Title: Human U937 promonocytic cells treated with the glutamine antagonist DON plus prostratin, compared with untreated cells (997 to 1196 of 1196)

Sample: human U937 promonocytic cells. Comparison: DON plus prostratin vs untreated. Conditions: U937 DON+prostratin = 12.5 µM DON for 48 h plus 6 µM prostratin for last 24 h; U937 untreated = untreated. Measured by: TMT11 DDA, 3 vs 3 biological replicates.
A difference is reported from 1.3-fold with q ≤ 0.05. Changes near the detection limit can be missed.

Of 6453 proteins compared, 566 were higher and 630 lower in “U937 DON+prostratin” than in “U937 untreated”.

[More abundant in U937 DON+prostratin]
PDIA6: 1.3-fold; SYNE3: 1.3-fold; POGLUT1: 1.3-fold; TSFM: 1.3-fold; PHIP: 1.3-fold; BOLA3: 1.3-fold; LRRC57: 1.3-fold; LPCAT2: 1.3-fold; DYNLT1: 1.3-fold; H3Y2: 1.3-fold; PDHB: 1.3-fold; WARS1: 1.3-fold; MCEE: 1.3-fold; EHD2: 1.3-fold; PDS5B: 1.3-fold; ITGAM: 1.3-fold; CARD6: 1.3-fold; C1QBP: 1.3-fold; NUP210: 1.3-fold; VPS37B: 1.3-fold; LRRC8D: 1.3-fold; POTEF: 1.3-fold; ARL6IP5: 1.3-fold; RABIF: 1.3-fold; BST1: 1.3-fold; CAPG: 1.3-fold; TMEM230: 1.3-fold; ERP44: 1.3-fold; L2HGDH: 1.3-fold; EEF1E1: 1.3-fold.
TMED4: 1.3-fold; UQCC2: 1.3-fold; DHTKD1: 1.3-fold; GATD1: 1.3-fold; GRHPR: 1.3-fold; RAB14: 1.3-fold; HSD17B12: 1.3-fold; ATP5PF: 1.3-fold; ITPA: 1.3-fold; MAP1S: 1.3-fold; CPNE2: 1.3-fold; TMED1: 1.3-fold; ARL15: 1.3-fold; PGRMC2: 1.3-fold; ACSL5: 1.3-fold; ATP23: 1.3-fold; MPI: 1.3-fold; LYN: 1.3-fold; CENPN: 1.3-fold; PDXP: 1.3-fold; AP4B1: 1.3-fold; RETSAT: 1.3-fold; PIGS: 1.3-fold; TAPBP: 1.3-fold; PREX1: 1.3-fold; C19orf47: 1.3-fold; FAF2: 1.3-fold; UBE3B: 1.3-fold; FHL1: 1.3-fold; AGPAT1: 1.3-fold.
RAB27A: 1.3-fold; MTX1: 1.3-fold; STX5: 1.3-fold; OXSM: 1.3-fold; GOT2: 1.3-fold; CNPY2: 1.3-fold; TRIM69: 1.3-fold; MGAT2: 1.3-fold.

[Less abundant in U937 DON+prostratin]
CLPX: 1.4-fold; U2SURP: 1.4-fold; MMUT: 1.4-fold; SRP68: 1.4-fold; HSPA8: 1.4-fold; FKBP8: 1.4-fold; NDC80: 1.4-fold; NOL8: 1.3-fold; PMS2: 1.3-fold; CSNK1D: 1.3-fold; TXNL4A: 1.3-fold; MLH1: 1.3-fold; KHSRP: 1.3-fold; CHAF1A: 1.3-fold; NACC1: 1.3-fold; SPOUT1: 1.3-fold; NIFK: 1.3-fold; SLC9A6: 1.3-fold; ANKRD16: 1.3-fold; GEMIN8: 1.3-fold; SNRPC: 1.3-fold.
EAF2: 1.3-fold; ALDOA: 1.3-fold; IK: 1.3-fold; USP16: 1.3-fold; EIF4ENIF1: 1.3-fold; FTSJ1: 1.3-fold; SNRPA: 1.3-fold; RRS1: 1.3-fold; JPT2: 1.3-fold; CEP76: 1.3-fold; REXO4: 1.3-fold; CNOT2: 1.3-fold; VLDLR: 1.3-fold; TCF25: 1.3-fold; MALSU1: 1.3-fold; RPL39: 1.3-fold; UFD1: 1.3-fold; OXA1L: 1.3-fold; RPS7: 1.3-fold; MAK16: 1.3-fold; WDR12: 1.3-fold.
RPL18A: 1.3-fold; IKZF1: 1.3-fold; FASN: 1.3-fold; KAT8: 1.3-fold; HDLBP: 1.3-fold; PPP3CB: 1.3-fold; RWDD1: 1.3-fold; SIRPA: 1.3-fold; TTC19: 1.3-fold; PICALM: 1.3-fold; SRP72: 1.3-fold; RPL28: 1.3-fold; YTHDF2: 1.3-fold; TDP2: 1.3-fold; PPIL2: 1.3-fold; NFYB: 1.3-fold; ATXN2L: 1.3-fold; TMOD3: 1.3-fold; PPP1R2: 1.3-fold; TTC7A: 1.3-fold; NCOA7: 1.3-fold.
CUL4B: 1.3-fold; XAGE1A: 1.3-fold; ZNF185: 1.3-fold; ADAM15: 1.3-fold; SRP14: 1.3-fold; RSRC2: 1.3-fold; DHX8: 1.3-fold; CAST: 1.3-fold; GRK2: 1.3-fold; PODXL: 1.3-fold; MRTO4: 1.3-fold; PRPF18: 1.3-fold; RPL21: 1.3-fold; POLE3: 1.3-fold; TYMS: 1.3-fold; TMEM87A: 1.3-fold; SERINC1: 1.3-fold; SF3B1: 1.3-fold; RPS2: 1.3-fold; DTD1: 1.3-fold; PUM1: 1.3-fold.
LDHA: 1.3-fold; SLC44A1: 1.3-fold; RPL24: 1.3-fold; CTNNA1: 1.3-fold; PRDM2: 1.3-fold; CD46: 1.3-fold; INF2: 1.3-fold; PPP1R12A: 1.3-fold; RPS23: 1.3-fold; NKRF: 1.3-fold; SON: 1.3-fold; PHF3: 1.3-fold; FKBP4: 1.3-fold; ILF3: 1.3-fold; SF3A1: 1.3-fold; RBM19: 1.3-fold; RPL35A: 1.3-fold; CCDC68: 1.3-fold; CDKAL1: 1.3-fold; LAGE3: 1.3-fold; HSP90AB1: 1.3-fold.
SCPEP1: 1.3-fold; SNAP23: 1.3-fold; SYNRG: 1.3-fold; CHMP4A: 1.3-fold; DUS1L: 1.3-fold; TRERF1: 1.3-fold; UTP11: 1.3-fold; RCSD1: 1.3-fold; CLINT1: 1.3-fold; MAP7D3: 1.3-fold; SEC62: 1.3-fold; F11R: 1.3-fold; TMA7: 1.3-fold; VSIR: 1.3-fold; ADI1: 1.3-fold; HCLS1: 1.3-fold; SUMO1: 1.3-fold; SFSWAP: 1.3-fold; MED15: 1.3-fold; GRSF1: 1.3-fold; AMFR: 1.3-fold.
DUT: 1.3-fold; LENG8: 1.3-fold; SMAD2: 1.3-fold; CLPB: 1.3-fold; HCFC1: 1.3-fold; RNF114: 1.3-fold.